## Toxoplasma gondii TGGT1_232220 (SWIB/MDM2 domain-containing protein)

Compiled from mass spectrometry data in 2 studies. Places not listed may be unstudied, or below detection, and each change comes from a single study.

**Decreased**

iron depletion (deferoxamine) vs control — Toxoplasma gondii GT1 tachyzoites purified from infected human foreskin fibroblast cultures — 5.6× (n=3)
1% oxygen vs 21% oxygen, in parasites with wild-type TgPRO — Toxoplasma gondii tachyzoites (RH dKU80 background) complemented with TgPRO, grown in human fibroblasts and isolated — 1.3× (n=3)
1% oxygen vs 21% oxygen, in parasites with RNA-binding-deficient TgPRO mutant — Toxoplasma gondii tachyzoites (RH dKU80 background) complemented with TgPRO, grown in human fibroblasts and isolated — 1.3× (n=3)